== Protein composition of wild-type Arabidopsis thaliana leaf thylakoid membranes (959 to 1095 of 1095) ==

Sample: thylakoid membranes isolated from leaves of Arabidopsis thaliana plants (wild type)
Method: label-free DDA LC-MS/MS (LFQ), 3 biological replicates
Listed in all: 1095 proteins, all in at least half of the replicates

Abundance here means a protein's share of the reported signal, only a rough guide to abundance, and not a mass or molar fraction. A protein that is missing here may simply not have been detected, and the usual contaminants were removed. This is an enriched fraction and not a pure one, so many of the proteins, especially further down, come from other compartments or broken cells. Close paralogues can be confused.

959. PGLP1B/PGLP1A, Phosphoglycolate phosphatase 1B, chloroplastic | 13 ppm, annotated in: plastid and chloroplast
960. METK4/SAM1/SAM2, S-adenosylmethionine synthase 4 | 13 ppm, annotated in: cytoplasm
961. RE, Protein RETICULATA, chloroplastic | 13 ppm, annotated in: plastid and chloroplast
962. RPL24B/RPL24A, Large ribosomal subunit protein eL24y | 13 ppm, annotated in: cytoplasm and nucleus
963. CGS1, Cystathionine gamma-synthase 1, chloroplastic | 13 ppm, annotated in: plastid and chloroplast
964. FAB2, Stearoyl-[acyl-carrier-protein] 9-desaturase 7, chloroplastic | 13 ppm, annotated in: plastid and chloroplast
965. At1g27090, Glycine-rich protein | 13 ppm
966. RPS10C, Small ribosomal subunit protein eS10x | 13 ppm, annotated in: cytoplasm
967. At1g56050, Obg-like ATPase 1 | 13 ppm
968. GWD3, Phosphoglucan, water dikinase, chloroplastic | 13 ppm, annotated in: plastid and chloroplast
969. PSAT1, Phosphoserine aminotransferase 1, chloroplastic | 13 ppm, annotated in: plastid and chloroplast
970. CBSCBSPB3, CBS domain-containing protein CBSCBSPB3 | 13 ppm, annotated in: membrane
971. ACT2/ACT8, Actin-2 | 13 ppm, annotated in: cytoplasm and cytoskeleton
972. MCCA, Methylcrotonoyl-CoA carboxylase subunit alpha, mitochondrial | 13 ppm, annotated in: mitochondrion
973. IIL1, 3-isopropylmalate dehydratase large subunit, chloroplastic | 13 ppm, annotated in: plastid and chloroplast
974. CPEFG, Elongation factor G, chloroplastic | 13 ppm, annotated in: plastid and chloroplast
975. HEME2, Uroporphyrinogen decarboxylase 2, chloroplastic | 13 ppm, annotated in: plastid and chloroplast
976. SEOB, Protein SIEVE ELEMENT OCCLUSION B | 13 ppm
977. At3g25680, SLH domain protein | 12 ppm
978. At4g01037, Protein WHAT'S THIS FACTOR 1 homolog, chloroplastic | 12 ppm, annotated in: plastid and chloroplast
979. LACS9, Long chain acyl-CoA synthetase 9, chloroplastic | 12 ppm, annotated in: plastid and chloroplast
980. At1g62780, Dimethylallyl, adenosine tRNA methylthiotransferase | 12 ppm
981. RPS28A, Small ribosomal subunit protein eS28z/eS28y | 12 ppm
982. OST48, Dolichyl-diphosphooligosaccharide--protein glycosyltransferase 48 kDa subunit | 12 ppm, annotated in: endoplasmic reticulum
983. AOX4, Ubiquinol oxidase 4, chloroplastic/chromoplastic | 12 ppm, annotated in: plastid and chloroplast
984. APXS, L-ascorbate peroxidase S, chloroplastic/mitochondrial | 12 ppm, annotated in: mitochondrion and plastid
985. RPL35A/RPL35C, Large ribosomal subunit protein uL29z | 12 ppm
986. TOM20-2, Mitochondrial import receptor subunit TOM20-2 | 12 ppm, annotated in: mitochondrion
987. LIP2, Octanoyltransferase LIP2, mitochondrial | 12 ppm, annotated in: mitochondrion
988. IMDH1, 3-isopropylmalate dehydrogenase 1, chloroplastic | 12 ppm, annotated in: plastid and chloroplast
989. CRT1, Calreticulin-1 | 12 ppm, annotated in: endoplasmic reticulum
990. At3g15090, AT3g15090/K15M2_24 | 12 ppm
991. RPL27C/RPL27B, Large ribosomal subunit protein eL27x | 12 ppm
992. LSMT-L, [Fructose-bisphosphate aldolase]-lysine N-methyltransferase, chloroplastic | 11 ppm, annotated in: plastid and chloroplast
993. FTSZ2-2, Cell division protein FtsZ homolog 2-2, chloroplastic | 11 ppm, annotated in: plastid and chloroplast
994. TIC214, Protein TIC 214 | 11 ppm, annotated in: plastid and chloroplast
995. At1g14270, CAAX amino terminal protease family protein | 11 ppm
996. ETFB, Electron transfer flavoprotein subunit beta, mitochondrial | 11 ppm, annotated in: mitochondrion
997. orf03, Orf03 protein | 11 ppm
998. At1g56190, Phosphoglycerate kinase 2, chloroplastic | 11 ppm, annotated in: plastid and chloroplast
999. SEOA, Protein SIEVE ELEMENT OCCLUSION A | 11 ppm
1000. CPP1, Protein CHAPERONE-LIKE PROTEIN OF POR1, chloroplastic | 11 ppm, annotated in: mitochondrion and plastid
1001. At5g15910, NAD(P)-binding Rossmann-fold superfamily protein | 11 ppm
1002. PGPS1, CDP-diacylglycerol--glycerol-3-phosphate 3-phosphatidyltransferase 1, chloroplastic/mitochondrial | 11 ppm, annotated in: plastid and chloroplast
1003. PECT1, Ethanolamine-phosphate cytidylyltransferase | 11 ppm, annotated in: mitochondrion
1004. MQB2.16, Phosphoglycerate mutase family protein | 11 ppm
1005. MOP10.6, Outer membrane OMP85 family protein | 11 ppm
1006. FTSH12, ATP-dependent zinc metalloprotease FTSH 12, chloroplastic | 11 ppm, annotated in: plastid and chloroplast
1007. AMY3, Alpha-amylase 3, chloroplastic | 11 ppm, annotated in: plastid and chloroplast
1008. CLPP4, ATP-dependent Clp protease proteolytic subunit 4, chloroplastic | 11 ppm, annotated in: plastid and chloroplast
1009. LCY1, Lycopene beta cyclase, chloroplastic | 11 ppm, annotated in: plastid and chloroplast
1010. LACS6, Long chain acyl-CoA synthetase 6, peroxisomal | 11 ppm, annotated in: peroxisome and glyoxysome membrane
1011. FLA13, Fasciclin-like arabinogalactan protein 13 | 11 ppm, annotated in: cell membrane
1012. PHB4, Prohibitin-4, mitochondrial | 10 ppm, annotated in: mitochondrion
1013. KDSB, 3-deoxy-manno-octulosonate cytidylyltransferase, mitochondrial | 10 ppm, annotated in: mitochondrion
1014. DY1, Thermosome subunit gamma | 10 ppm
1015. RABE1C/RABE1D/RABE1E, Ras-related protein RABE1c | 10 ppm, annotated in: Golgi and cell membrane
1016. NAGK, Acetylglutamate kinase, chloroplastic | 10 ppm, annotated in: plastid and chloroplast
1017. VHA-a3, V-type proton ATPase subunit a3 | 10 ppm, annotated in: vacuole
1018. RPL7AB/RPL7AA, Large ribosomal subunit protein eL8y | 10 ppm
1019. TIL, Temperature-induced lipocalin-1 | 10 ppm, annotated in: cell membrane and cytoplasm
1020. At4g12340, AT4g12340/T4C9_180 | 10 ppm
1021. At1g55450, S-adenosyl-L-methionine-dependent methyltransferases superfamily protein | 10 ppm
1022. CLPB3, Chaperone protein ClpB3, chloroplastic | 10 ppm, annotated in: plastid and chloroplast
1023. VIR3, ATP-dependent zinc metalloprotease | 10 ppm
1024. CPX1, Coproporphyrinogen-III oxidase 1, chloroplastic | 10 ppm, annotated in: plastid and chloroplast
1025. COR15B, Protein COLD-REGULATED 15B, chloroplastic | 9.8 ppm, annotated in: plastid and chloroplast
1026. CYP706A2, Cytochrome P450 - like protein | 9.8 ppm
1027. DIM, Delta(24)-sterol reductase | 9.7 ppm, annotated in: microsome membrane
1028. At4g01995, Beta-carotene isomerase D27 | 9.7 ppm
1029. TIC100, Protein TIC 100 | 9.7 ppm, annotated in: plastid and chloroplast
1030. DHAR3, Glutathione S-transferase DHAR3, chloroplastic | 9.6 ppm, annotated in: plastid and chloroplast
1031. PYRD, Dihydroorotate dehydrogenase (quinone), mitochondrial | 9.5 ppm, annotated in: mitochondrion
1032. At1g73230, Nascent polypeptide-associated complex subunit beta | 9.5 ppm
1033. HP30-2, Chloroplastic import inner membrane translocase subunit HP30-2 | 9.4 ppm, annotated in: mitochondrion and plastid
1034. At4g23670, AT4G23670 protein | 9.1 ppm
1035. At1g73110, Ribulose bisphosphate carboxylase/oxygenase activase, chloroplastic | 9.1 ppm
1036. PREP1, Presequence protease 1, chloroplastic/mitochondrial | 9 ppm, annotated in: plastid and chloroplast
1037. KPHMT1, 3-methyl-2-oxobutanoate hydroxymethyltransferase 1, mitochondrial | 8.9 ppm, annotated in: mitochondrion
1038. VHA-D, V-type proton ATPase subunit D | 8.9 ppm, annotated in: vacuole
1039. PNP1, Polyribonucleotide nucleotidyltransferase 1, chloroplastic | 8.8 ppm, annotated in: plastid and chloroplast
1040. CLPX1, CLP protease regulatory subunit CLPX1, mitochondrial | 8.7 ppm, annotated in: mitochondrion
1041. At3g05625, At3g05625 | 8.6 ppm
1042. At3g58140, Phenylalanine--tRNA ligase, chloroplastic/mitochondrial | 8.6 ppm, annotated in: plastid and chloroplast
1043. RAF1.1, Rubisco accumulation factor 1.1, chloroplastic | 8.6 ppm, annotated in: plastid and chloroplast
1044. BCM1, At2g35260/T4C15.7 | 8.6 ppm
1045. PDH-E1 BETA/E1-BETA-2, Pyruvate dehydrogenase E1 component subunit beta-2, chloroplastic | 8.6 ppm, annotated in: plastid and chloroplast
1046. DAP, LL-diaminopimelate aminotransferase, chloroplastic | 8.5 ppm, annotated in: plastid and chloroplast
1047. CRR3, Probable NAD(P)H dehydrogenase subunit CRR3, chloroplastic | 8.5 ppm, annotated in: plastid and chloroplast
1048. At1g75220/At1g19450, Sugar transporter ERD6-like 6 | 8.5 ppm, annotated in: membrane
1049. At1g14810, aspartate-semialdehyde dehydrogenase | 8.3 ppm
1050. RGGA, RGG repeats nuclear RNA binding protein A | 8.2 ppm, annotated in: cytoplasm and perinuclear region
1051. CLPR3, ATP-dependent Clp protease proteolytic subunit-related protein 3, chloroplastic | 8.2 ppm, annotated in: plastid and chloroplast
1052. LON1, Lon protease homolog 1, mitochondrial | 8.1 ppm, annotated in: mitochondrion
1053. PDE338, Protein PIGMENT DEFECTIVE 338, chloroplastic | 8.1 ppm, annotated in: plastid and chloroplast
1054. CBR1, NADH--cytochrome b5 reductase 1 | 8.1 ppm, annotated in: mitochondrion
1055. SYT1, Synaptotagmin-1 | 8 ppm, annotated in: cell membrane and endosome membrane
1056. CPFTSY, Cell division protein FtsY homolog, chloroplastic | 7.9 ppm, annotated in: plastid and chloroplast
1057. FTSHI2, Probable inactive ATP-dependent zinc metalloprotease FTSHI 2, chloroplastic | 7.8 ppm, annotated in: plastid and chloroplast
1058. AKR2A, Ankyrin repeat domain-containing protein 2A | 7.8 ppm, annotated in: cytoplasm and nucleus
1059. JAL35, Jacalin-related lectin 35 | 7.7 ppm
1060. At5g39410, Probable mitochondrial saccharopine dehydrogenase-like oxidoreductase At5g39410 | 7.7 ppm, annotated in: mitochondrion
1061. At3g57050, Cystathionine beta-lyase, chloroplastic | 7.6 ppm, annotated in: plastid and chloroplast
1062. At1g09640, Probable elongation factor 1-gamma 1 | 7.6 ppm
1063. PGD1, 6-phosphogluconate dehydrogenase, decarboxylating 1, chloroplastic | 7.4 ppm, annotated in: plastid and chloroplast
1064. NDK1, Nucleoside diphosphate kinase 1 | 7.4 ppm, annotated in: peroxisome and nucleus
1065. FTSHI1, Probable inactive ATP-dependent zinc metalloprotease FTSHI 1, chloroplastic | 7.4 ppm, annotated in: plastid and chloroplast
1066. CLPR2, ATP-dependent Clp protease proteolytic subunit-related protein 2, chloroplastic | 7.2 ppm, annotated in: plastid and chloroplast
1067. RER3, Protein RETICULATA-RELATED 3, chloroplastic | 7.2 ppm, annotated in: plastid and chloroplast
1068. KEA2, K(+) efflux antiporter 2, chloroplastic | 7.2 ppm, annotated in: plastid and chloroplast
1069. OEP64, Outer envelope protein 64, chloroplastic | 7 ppm, annotated in: plastid and chloroplast
1070. DRP1A, Phragmoplastin DRP1A | 6.9 ppm, annotated in: cytoplasm and cytoskeleton
1071. ARC6, Protein ACCUMULATION AND REPLICATION OF CHLOROPLASTS 6, chloroplastic | 6.9 ppm, annotated in: plastid and chloroplast
1072. At4g34450, Coatomer subunit gamma | 6.7 ppm, annotated in: cytoplasm and Golgi
1073. ACR12, ACT domain-containing protein ACR12 | 6.7 ppm, annotated in: plastid and chloroplast
1074. At5g22580, Stress-response A/B barrel domain-containing protein At5g22580 | 6.6 ppm
1075. WHY3, Single-stranded DNA-binding protein WHY3, chloroplastic | 6.4 ppm, annotated in: plastid and chloroplast
1076. CLB, Calcium-dependent lipid-binding protein | 6.3 ppm, annotated in: nucleus
1077. ADG2, Glucose-1-phosphate adenylyltransferase large subunit 1, chloroplastic | 6.3 ppm, annotated in: plastid and chloroplast
1078. CLPR1, ATP-dependent Clp protease proteolytic subunit-related protein 1, chloroplastic | 6.1 ppm, annotated in: plastid and chloroplast
1079. CLPP3, ATP-dependent Clp protease proteolytic subunit 3, chloroplastic | 6.1 ppm, annotated in: plastid and chloroplast
1080. LAP2/LAP1/LAP3, Leucine aminopeptidase 2, chloroplastic | 6.1 ppm, annotated in: plastid and chloroplast
1081. TPP2, Tripeptidyl-peptidase 2 | 5.8 ppm
1082. CLPP6, ATP-dependent Clp protease proteolytic subunit 6, chloroplastic | 5.8 ppm, annotated in: plastid and chloroplast
1083. F15H11.2, At1g70770 | 5.7 ppm
1084. At1g79510, T8K14.7 protein | 5.5 ppm
1085. NIR1, Ferredoxin--nitrite reductase, chloroplastic | 5.4 ppm, annotated in: plastid and chloroplast
1086. F24G16.140, Uncharacterized protein F24G16.140 | 5.3 ppm
1087. EDD1, Glycine--tRNA ligase, chloroplastic/mitochondrial 2 | 5.2 ppm, annotated in: plastid and chloroplast
1088. CICDH, Cytosolic isocitrate dehydrogenase [NADP] | 5 ppm, annotated in: cytoplasm and cytosol
1089. AKHSDH1, Bifunctional aspartokinase/homoserine dehydrogenase 1, chloroplastic | 4.7 ppm, annotated in: plastid and chloroplast
1090. GLY1, Glycerol-3-phosphate dehydrogenase [NAD(+)] 2, chloroplastic | 4.6 ppm, annotated in: plastid and chloroplast
1091. PGI1, Glucose-6-phosphate isomerase 1, chloroplastic | 4.4 ppm, annotated in: plastid and chloroplast
1092. FTSHI4, Probable inactive ATP-dependent zinc metalloprotease FTSHI 4, chloroplastic | 4.2 ppm, annotated in: plastid and chloroplast
1093. FTSHI3, Probable inactive ATP-dependent zinc metalloprotease FTSHI 3, chloroplastic | 4.1 ppm, annotated in: plastid and chloroplast
1094. TIF3F1, Eukaryotic translation initiation factor 3 subunit F | 4.1 ppm, annotated in: cytoplasm
1095. PHS2, Alpha-glucan phosphorylase 2, cytosolic | 2 ppm, annotated in: cytoplasm